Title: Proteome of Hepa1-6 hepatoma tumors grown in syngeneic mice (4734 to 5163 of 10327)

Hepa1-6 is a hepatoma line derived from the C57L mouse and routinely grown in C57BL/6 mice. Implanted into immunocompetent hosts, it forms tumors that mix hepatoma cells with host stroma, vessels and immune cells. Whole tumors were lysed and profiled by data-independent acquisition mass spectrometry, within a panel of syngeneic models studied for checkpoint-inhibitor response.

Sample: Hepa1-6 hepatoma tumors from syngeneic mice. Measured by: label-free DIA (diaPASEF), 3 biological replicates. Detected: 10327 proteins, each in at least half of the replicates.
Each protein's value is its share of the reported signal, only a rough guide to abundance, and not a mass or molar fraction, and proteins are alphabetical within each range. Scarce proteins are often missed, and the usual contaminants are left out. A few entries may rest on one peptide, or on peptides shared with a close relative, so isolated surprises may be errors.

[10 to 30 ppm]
Gene	Description
Aars2	Alanine--tRNA ligase, mitochondrial
Abcc1	Multidrug resistance-associated protein 1
Abhd10	Palmitoyl-protein thioesterase ABHD10, mitochondrial
Abhd6	Monoacylglycerol lipase ABHD6
Ablim3	Actin-binding LIM protein 3
Abt1	Activator of basal transcription 1
Adat2	tRNA-specific adenosine deaminase 2
Adcy9	Adenylate cyclase type 9
Aftph	Aftiphilin
Agpat4	1-acyl-sn-glycerol-3-phosphate acyltransferase delta
Akap8l	A-kinase anchor protein 8-like
Aldh1l2	Mitochondrial 10-formyltetrahydrofolate dehydrogenase
Alg1	Chitobiosyldiphosphodolichol beta-mannosyltransferase
Angel2	Protein angel homolog 2
Ankzf1	tRNA endonuclease ANKZF1
Anln	Anillin
Antxr2	Anthrax toxin receptor 2
Ap1g2	AP-1 complex subunit gamma-like 2
Ap1s2	AP-1 complex subunit sigma-2
Aplf	Aprataxin and PNK-like factor
Arhgap5	Rho GTPase-activating protein 5
Arhgef5	Rho guanine nucleotide exchange factor 5
Arl5a	ADP-ribosylation factor-like protein 5A
Arl6ip6	ADP-ribosylation factor-like protein 6-interacting protein 6
Arrb1	Beta-arrestin-1
Atad2	ATPase family AAA domain-containing protein 2
Atg12	Ubiquitin-like protein ATG12
Atxn3	Ataxin-3
Axl	Tyrosine-protein kinase receptor UFO
Bacc1	BPTF-associated chromatin complex component 1
Baiap2l1	BAR/IMD domain-containing adapter protein 2-like 1
Bcap29	B-cell receptor-associated protein 29
Bcas3	BCAS3 microtubule associated cell migration factor
Bcl7c	B-cell CLL/lymphoma 7 protein family member C
Becn1	Beclin-1
Bet1l	BET1-like protein
Bloc1s1	Biogenesis of lysosome-related organelles complex 1 subunit 1
Bnip2	BCL2/adenovirus E1B 19 kDa protein-interacting protein 2
Brat1	Integrator complex assembly factor BRAT1
Brd7	Bromodomain-containing protein 7
Bud31	Protein BUD31 homolog
C1galt1c1	C1GALT1-specific chaperone 1
C2cd5	C2 domain-containing protein 5
C8b	Complement component C8 beta chain
C9	Complement component C9
Cab39l	Calcium-binding protein 39-like
Cactin	Splicing factor Cactin
Calcoco1	Calcium-binding and coiled-coil domain-containing protein 1
Cant1	Soluble calcium-activated nucleotidase 1
Casp9	Caspase-9
Ccdc12	Coiled-coil domain-containing protein 12
Ccdc171	Coiled-coil domain-containing protein 171
Ccdc80	Coiled-coil domain-containing protein 80
Ccdc9	Coiled-coil domain-containing protein 9
Ccnl1	Cyclin-L1
Cd163	Scavenger receptor cysteine-rich type 1 protein M130
Cd48	CD48 antigen
Cd69	Early activation antigen CD69
Cdc42ep1	Cdc42 effector protein 1
Cdh6	Cadherin-6
Cdr2l	Cerebellar degeneration-related protein 2-like
Cemip2	Cell surface hyaluronidase
Cep170b	Centrosomal protein of 170 kDa protein B
Cep55	Centrosomal protein of 55 kDa
Cfd	Complement factor D
Chd1	Chromodomain-helicase-DNA-binding protein 1
Chuk	Inhibitor of nuclear factor kappa-B kinase subunit alpha
Churc1	Protein Churchill
Clcc1	Chloride channel CLIC-like protein 1
Cldn2	Claudin-2
Cldnd1	Claudin domain-containing protein 1
Clgn	Calmegin
Clk4	Dual specificity protein kinase CLK4
Cnot6l	CCR4-NOT transcription complex subunit 6-like
Cnp	2',3'-cyclic-nucleotide 3'-phosphodiesterase
Coq5	2-methoxy-6-polyprenyl-1,4-benzoquinol methylase, mitochondrial
Cox14	Cytochrome c oxidase assembly protein COX14
Cox15	Heme A synthase COX15
Crcp	DNA-directed RNA polymerase III subunit RPC9
Creg1	Protein CREG1
Cryab	Alpha-crystallin B chain
Csad	Cysteine sulfinic acid decarboxylase
Ctbp2	C-terminal-binding protein 2
Ctse	Cathepsin E
Cutc	Copper homeostasis protein cutC homolog
Cxxc1	CXXC-type zinc finger protein 1
Daam1	Disheveled-associated activator of morphogenesis 1
Dag1	Dystroglycan 1
Dalrd3	DALR anticodon-binding domain-containing protein 3
Ddx10	Probable ATP-dependent RNA helicase DDX10
Decr2	Peroxisomal 2,4-dienoyl-CoA reductase [(3E)-enoyl-CoA-producing]
Dennd6a	Protein DENND6A
Diablo	Diablo IAP-binding mitochondrial protein
Dido1	Death-inducer obliterator 1
Dmac2l	ATP synthase subunit s, mitochondrial
Dph5	Diphthine methyl ester synthase
Dph7	Diphthine methyltransferase
Dpp8	Dipeptidyl peptidase 8
Dram2	DNA damage-regulated autophagy modulator protein 2
Dusp22	Dual specificity protein phosphatase 22
Dysf	Dysferlin
Edem3	ER degradation-enhancing alpha-mannosidase-like protein 3
Eef1akmt1	EEF1A lysine methyltransferase 1
Ehbp1l1	EH domain-binding protein 1-like protein 1
Eif4e3	Eukaryotic translation initiation factor 4E type 3
Elmod2	ELMO domain-containing protein 2
Elp5	Elongator complex protein 5
Elp6	Elongator complex protein 6
Eml1	Echinoderm microtubule-associated protein-like 1
Enpp5	Ectonucleotide pyrophosphatase/phosphodiesterase family member 5
Ep300	Histone acetyltransferase p300
Epb41l4b	Band 4.1-like protein 4B
Eps8l3	Epidermal growth factor receptor kinase substrate 8-like protein 3
Ercc2	General transcription and DNA repair factor IIH helicase subunit XPD
Eri3	ERI1 exoribonuclease 3
Erlec1	Endoplasmic reticulum lectin 1
Errfi1	ERBB receptor feedback inhibitor 1
Exog	Nuclease EXOG, mitochondrial
Fam107b	Protein FAM107B
Fam3a	Protein FAM3A
Fbxo30	F-box only protein 30
Fcgr4	Low affinity immunoglobulin gamma Fc region receptor III-A
Fgfr1op2	FGFR1 oncogene partner 2 homolog
Fgr	Tyrosine-protein kinase Fgr
Fiz1	Flt3-interacting zinc finger protein 1
Fkbp7	Peptidyl-prolyl cis-trans isomerase FKBP7
Fkbp8	Peptidyl-prolyl cis-trans isomerase FKBP8
Flvcr1	Choline/ethanolamine transporter FLVCR1
Fmo5	Flavin-containing monooxygenase 5
Fosl2	Fos-related antigen 2
Foxk2	Forkhead box protein K2
Foxred1	FAD-dependent oxidoreductase domain-containing protein 1
Fry	Protein furry homolog
Fxyd5	FXYD domain-containing ion transport regulator 5
Gbe1	1,4-alpha-glucan-branching enzyme
Gbp1	Guanylate-binding protein 1
Gcat	2-amino-3-ketobutyrate coenzyme A ligase, mitochondrial
Gdap2	Ganglioside-induced differentiation-associated protein 2
Gfod2	Glucose-fructose oxidoreductase domain-containing protein 2
Gga3	ADP-ribosylation factor-binding protein GGA3
Ggct	Gamma-glutamylcyclotransferase
Ggps1	Geranylgeranyl pyrophosphate synthase
Gins2	DNA replication complex GINS protein PSF2
Glod5	Glyoxalase domain-containing protein 5
Gmip	GEM-interacting protein
Gna14	Guanine nucleotide-binding protein subunit alpha-14
Gnao1	Guanine nucleotide-binding protein G(o) subunit alpha
Gpalpp1	GPALPP motifs-containing protein 1
Gpcpd1	Glycerophosphocholine phosphodiesterase GPCPD1
Gpr89	Golgi pH regulator
Gpsm3	G-protein-signaling modulator 3
Grn	Progranulin
Gtf2a2	Transcription initiation factor IIA subunit 2
Gtf2e1	General transcription factor IIE subunit 1
Gtf2e2	General transcription factor IIE subunit 2
Gtf2h2	General transcription factor IIH subunit 2
H2-T23	H-2 class I histocompatibility antigen, D-37 alpha chain
Hck	Tyrosine-protein kinase HCK
Hdac3	Histone deacetylase 3
Helb	DNA helicase B
Hells	Lymphocyte-specific helicase
Hltf	Helicase-like transcription factor
Hmg20a	High mobility group protein 20A
Hmmr	Hyaluronan mediated motility receptor
Hps6	BLOC-2 complex member HPS6
Hrob	Homologous recombination OB-fold protein
Hspa12b	Heat shock 70 kDa protein 12B
Hus1	Checkpoint protein HUS1
Ifi202	Interferon-activable protein 202
Ift25	Intraflagellar transport protein 25 homolog
Igfbp4	Insulin-like growth factor-binding protein 4
Il16	Pro-interleukin-16
Il1rap	Interleukin-1 receptor accessory protein
Il1rn	Interleukin-1 receptor antagonist protein
Inpp5k	Inositol polyphosphate 5-phosphatase K
Isy1	Pre-mRNA-splicing factor ISY1 homolog
Kat8	Histone acetyltransferase KAT8
Kdelr3	ER lumen protein-retaining receptor 3
Kdm4a	Lysine-specific demethylase 4A
Khdc4	KH homology domain-containing protein 4
Kif4	Chromosome-associated kinesin KIF4
Kifap3	Kinesin-associated protein 3
Klhl9	Kelch-like protein 9
Laptm4b	Lysosomal-associated transmembrane protein 4B
Lcp2	Lymphocyte cytosolic protein 2
Leprot	Leptin receptor gene-related protein
Letmd1	LETM1 domain-containing protein 1
Lhpp	Phospholysine phosphohistidine inorganic pyrophosphate phosphatase
Lrrtm2	Leucine-rich repeat transmembrane neuronal protein 2
Map2k3	Dual specificity mitogen-activated protein kinase kinase 3
Map2k6	Dual specificity mitogen-activated protein kinase kinase 6
Map3k2	Mitogen-activated protein kinase kinase kinase 2
Mapk1ip1l	MAPK-interacting and spindle-stabilizing protein-like
Mbl2	Mannose-binding protein C
Mcee	Methylmalonyl-CoA epimerase, mitochondrial
Mdc1	Mediator of DNA damage checkpoint protein 1
Med12l	Mediator of RNA polymerase II transcription subunit 12-like protein
Med24	Mediator of RNA polymerase II transcription subunit 24
Men1	Menin
Mettl17	Ribosome assembly protein METTL17, mitochondrial
Mgll	Monoglyceride lipase
Mgme1	Mitochondrial genome maintenance exonuclease 1
Mical2	[F-actin]-monooxygenase MICAL2
Mindy3	Ubiquitin carboxyl-terminal hydrolase MINDY-3
Mios	GATOR2 complex protein MIOS
Mipep	Mitochondrial intermediate peptidase
Mlf2	Myeloid leukemia factor 2
Mmtag2	Multiple myeloma tumor-associated protein 2 homolog
Mnat1	CDK-activating kinase assembly factor MAT1
Morc2a	ATPase MORC2A
Mpp2	MAGUK p55 subfamily member 2
Mrps12	Small ribosomal subunit protein uS12m
Mtmr14	Phosphatidylinositol-3,5-bisphosphate 3-phosphatase MTMR14
Mtr	Methionine synthase
Mtres1	Mitochondrial transcription rescue factor 1
Mup18/Mup6/Mup11	Major urinary protein 18
Myl9	Myosin regulatory light polypeptide 9
Myo5a	Unconventional myosin-Va
Ncdn	Neurochondrin
Nde1	Nuclear distribution protein nudE homolog 1
Ndrg3	Protein NDRG3
Ndufa4l2	NADH dehydrogenase [ubiquinone] 1 alpha subcomplex subunit 4-like 2
Nqo1	NAD(P)H dehydrogenase [quinone] 1
Nsdhl	Sterol-4-alpha-carboxylate 3-dehydrogenase, decarboxylating
Nudt9	ADP-ribose pyrophosphatase, mitochondrial
Oaf	Out at first protein homolog
Ogfr	Opioid growth factor receptor
Ogn	Mimecan
Orm2	Alpha-1-acid glycoprotein 2
Osbpl5	Oxysterol-binding protein-related protein 5
Oxnad1	Oxidoreductase NAD-binding domain-containing protein 1
P01801	Ig heavy chain V-III region J606
P03976	Ig kappa chain V-II region 17S29.1
P3h2	Prolyl 3-hydroxylase 2
Pacc1	Proton-activated chloride channel
Pan2	PAN2-PAN3 deadenylation complex catalytic subunit Pan2
Paox	Peroxisomal N(1)-acetyl-spermine/spermidine oxidase
Pard6g	Partitioning defective 6 homolog gamma
Pcbp4	Poly(rC)-binding protein 4
Pcdh18	Protocadherin 18
Pcm1	Pericentriolar material 1 protein
Pdgfrb	Platelet-derived growth factor receptor beta
Pex3	Peroxisomal biogenesis factor 3
Pgpep1	Pyroglutamyl-peptidase 1
Phf2	Lysine-specific demethylase PHF2
Pigb	GPI alpha-1,2-mannosyltransferase 3
Pip4k2a	Phosphatidylinositol 5-phosphate 4-kinase type-2 alpha
Pld2	Phospholipase D2
Plekha1	Pleckstrin homology domain-containing family A member 1
Plk1	Serine/threonine-protein kinase PLK1
Pltp	Phospholipid transfer protein
Plxna4	Plexin-A4
Pmvk	Phosphomevalonate kinase
Pnpla6	Patatin-like phospholipase domain-containing protein 6
Pnpla8	Calcium-independent phospholipase A2-gamma
Polr1b	DNA-directed RNA polymerase I subunit RPA2
Polr1d	DNA-directed RNA polymerases I and III subunit RPAC2
Polr1g	DNA-directed RNA polymerase I subunit RPA34
Ppig	Peptidyl-prolyl cis-trans isomerase G
Ppm1f	Protein phosphatase 1F
Ppp2r5b	Serine/threonine-protein phosphatase 2A 56 kDa regulatory subunit beta isoform
Prim2	DNA primase large subunit
Prkab2	5'-AMP-activated protein kinase subunit beta-2
Prkd2	Serine/threonine-protein kinase D2
Prkg1	cGMP-dependent protein kinase 1
Prmt7	Protein arginine N-methyltransferase 7
Prorsd1	Prolyl-tRNA synthetase associated domain-containing protein 1
Prtn3	Myeloblastin
Psmg3	Proteasome assembly chaperone 3
Pus10	tRNA pseudouridine synthase Pus10
Pyroxd1	Pyridine nucleotide-disulfide oxidoreductase domain-containing protein 1
Q6PIU9	Uncharacterized protein FLJ45252 homolog
Q8C5K5	Uncharacterized protein CXorf38 homolog
Qrich1	Transcriptional regulator QRICH1
Qsox2	Sulfhydryl oxidase 2
Rab27a	Ras-related protein Rab-27A
Ralbp1	RalA-binding protein 1
Ralgapa1	Ral GTPase-activating protein subunit alpha-1
Rap1gap2	Rap1 GTPase-activating protein 2
Rap2b	Ras-related protein Rap-2b
Rassf6	Ras association domain-containing protein 6
Rbbp6	E3 ubiquitin-protein ligase RBBP6
Rbm15b	Putative RNA-binding protein 15B
Rbm19	Probable RNA-binding protein 19
Rbm33	RNA-binding protein 33
Rcc1l	RCC1-like G exchanging factor-like protein
Rel	Proto-oncogene c-Rel
Relch	RAB11-binding protein RELCH
Retnla	Resistin-like alpha
Rfc5	Replication factor C subunit 5
Rftn1	Raftlin
Rgs12	Regulator of G-protein signaling 12
Rictor	Rapamycin-insensitive companion of mTOR
Rif1	Telomere-associated protein RIF1
Riok3	Serine/threonine-protein kinase RIO3
Ripor1	Rho family-interacting cell polarization regulator 1
Rnf123	E3 ubiquitin-protein ligase RNF123
Rngtt	mRNA-capping enzyme
Rprd1a	Regulation of nuclear pre-mRNA domain-containing protein 1A
Rps6kb1	Ribosomal protein S6 kinase beta-1
Rps6kc1	Ribosomal protein S6 kinase delta-1
Rrm2	Ribonucleoside-diphosphate reductase subunit M2
Rrp15	RRP15-like protein
Rrp8	Ribosomal RNA-processing protein 8
Rtn2	Reticulon-2
Sacs	Sacsin
Sap130	Histone deacetylase complex subunit SAP130
Saraf	Store-operated calcium entry-associated regulatory factor
Scarb1	Scavenger receptor class B member 1
Scd1	Acyl-CoA desaturase 1
Scd2	Stearoyl-CoA desaturase 2
Sco1	Protein SCO1 homolog, mitochondrial
Scrn3	Secernin-3
Scyl3	Protein-associating with the carboxyl-terminal domain of ezrin
Sdad1	Protein SDA1 homolog
Sdc1	Syndecan-1
Sec11c	Signal peptidase complex catalytic subunit SEC11C
Senp1	Sentrin-specific protease 1
Serpina10	Protein Z-dependent protease inhibitor
Setd1a	Histone-lysine N-methyltransferase SETD1A
Sgf29	SAGA-associated factor 29
Sgms1	Phosphatidylcholine:ceramide cholinephosphotransferase 1
Sh3d19	SH3 domain-containing protein 19
Sil1	Nucleotide exchange factor SIL1
Sirt5	NAD-dependent protein deacylase sirtuin-5, mitochondrial
Slc12a4	Solute carrier family 12 member 4
Slc25a21	Mitochondrial 2-oxodicarboxylate carrier
Slc25a46	Mitochondrial outer membrane protein SLC25A46
Slc30a5	Proton-coupled zinc antiporter SLC30A5
Slc35a1	CMP-sialic acid transporter
Slc44a2	Choline transporter-like protein 2
Slc44a4	Choline transporter-like protein 4
Smarcd1	SWI/SNF-related matrix-associated actin-dependent regulator of chromatin subfamily D member 1
Smg1	Serine/threonine-protein kinase SMG1
Smg6	Telomerase-binding protein EST1A
Smg9	Nonsense-mediated mRNA decay factor SMG9
Snip1	Smad nuclear-interacting protein 1
Sod3	Extracellular superoxide dismutase [Cu-Zn]
Spart	Spartin
Spata9	Spermatogenesis-associated protein 9
Spats2l	SPATS2-like protein
Spin4	Spindlin-4
Sppl2a	Signal peptide peptidase-like 2A
Srek1	Splicing regulatory glutamine/lysine-rich protein 1
Srrm2	Serine/arginine repetitive matrix protein 2
Srxn1	Sulfiredoxin-1
St3gal1	CMP-N-acetylneuraminate-beta-galactosamide-alpha-2,3-sialyltransferase 1
Stk26	Serine/threonine-protein kinase 26
Stxbp5	Syntaxin-binding protein 5
Stxbp6	Syntaxin-binding protein 6
Sumf1	Formylglycine-generating enzyme
Surf1	Surfeit locus protein 1
Suz12	Polycomb protein Suz12
Taf5	Transcription initiation factor TFIID subunit 5
Tanc1	Protein TANC1
Tapt1	Transmembrane anterior posterior transformation protein 1
Tasor	Protein TASOR
Tbc1d22a	TBC1 domain family member 22A
Tbc1d8b	TBC1 domain family member 8B
Tbck	TBC domain-containing protein kinase-like protein
Tcof1	Treacle protein
Terf2	Telomeric repeat-binding factor 2
Tfb1m	Dimethyladenosine transferase 1, mitochondrial
Tgfbr1	TGF-beta receptor type-1
Thada	tRNA (32-2'-O)-methyltransferase regulator THADA
Thbs3	Thrombospondin-3
Themis2	Protein THEMIS2
Timm17a	Mitochondrial import inner membrane translocase subunit Tim17-A
Timmdc1	Complex I assembly factor TIMMDC1, mitochondrial
Tinf2	TERF1-interacting nuclear factor 2
Tk1	Thymidine kinase, cytosolic
Tle4	Transducin-like enhancer protein 4
Tln2	Talin-2
Tmem106a	Transmembrane protein 106A
Tmem131	Transmembrane protein 131
Tmem131l	Transmembrane protein 131-like
Tmprss13	Transmembrane protease serine 13
Tmt1b	Thiol S-methyltransferase TMT1B
Tnfaip8l1	Tumor necrosis factor alpha-induced protein 8-like protein 1
Tnip1	TNFAIP3-interacting protein 1
Tns3	Tensin-3
Tox4	TOX high mobility group box family member 4
Tpx2	Targeting protein for Xklp2
Trappc11	Trafficking protein particle complex subunit 11
Trappc13	Trafficking protein particle complex subunit 13
Trappc2	Trafficking protein particle complex subunit 2
Trappc9	Trafficking protein particle complex subunit 9
Trmu	Mitochondrial tRNA-specific 2-thiouridylase 1
Trub1	Pseudouridylate synthase TRUB1
Tsnax	Translin-associated protein X
Tspan9	Tetraspanin-9
Tssc4	U5 small nuclear ribonucleoprotein TSSC4
Ttc27	Tetratricopeptide repeat protein 27
Ttc38	Tetratricopeptide repeat protein 38
Tubb3	Tubulin beta-3 chain
Txnip	Thioredoxin-interacting protein
Ubp1	Upstream-binding protein 1
Unc93b1	Protein unc-93 homolog B1
Unk	RING finger protein unkempt homolog
Upf2	Regulator of nonsense transcripts 2
Urm1	Ubiquitin-related modifier 1
Use1	Vesicle transport protein USE1
Utp14a	U3 small nucleolar RNA-associated protein 14 homolog A
Vmp1	Vacuole membrane protein 1
Vps13a	Intermembrane lipid transfer protein VPS13A
Vps33b	Vacuolar protein sorting-associated protein 33B
Vps37b	Vacuolar protein sorting-associated protein 37B
Vps50	Syndetin
Washc3	WASH complex subunit 3
Wbp4	WW domain-binding protein 4
Wdfy2	WD repeat and FYVE domain-containing protein 2
Wdhd1	WD repeat and HMG-box DNA-binding protein 1
Wdr41	WD repeat-containing protein 41
Wdr55	WD repeat-containing protein 55
Wdr7	WD repeat-containing protein 7
Wdr89	WD repeat-containing protein 89
Yeats4	YEATS domain-containing protein 4
Yif1a	Protein YIF1A
Ythdf2	YTH domain-containing family protein 2
Zc3h13	Zinc finger CCCH domain-containing protein 13
Zc3h14	Zinc finger CCCH domain-containing protein 14
Zc3h18	Zinc finger CCCH domain-containing protein 18
Zdhhc21	Palmitoyltransferase ZDHHC21
Zdhhc6	Palmitoyltransferase ZDHHC6
Zmiz1	Zinc finger MIZ domain-containing protein 1
Zmym2	Zinc finger MYM-type protein 2
Znf22	Zinc finger protein 22
Znf462	Zinc finger protein 462
Znf865	Zinc finger protein 865
Znhit2	Zinc finger HIT domain-containing protein 2